Ubr3 – E3 ubiquitin-protein ligase Ubr3, Drosophila melanogaster [Q9W3M3]

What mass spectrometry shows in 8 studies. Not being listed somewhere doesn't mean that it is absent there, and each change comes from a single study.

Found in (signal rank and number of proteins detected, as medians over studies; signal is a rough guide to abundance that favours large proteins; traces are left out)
prepupa; rank 750 of 6900 (1 study)
preblastoderm embryo extract; rank 1300 of 2500 (1 study)
S2R+ cells; rank 1700 of 4200 (1 study)
larva; rank 1900 of 5100 (2 studies, 750 to 3000)
testis; rank 2100 of 5700 (1 study)
head; rank 3000 of 5300 (3 studies, 1600 to 3400)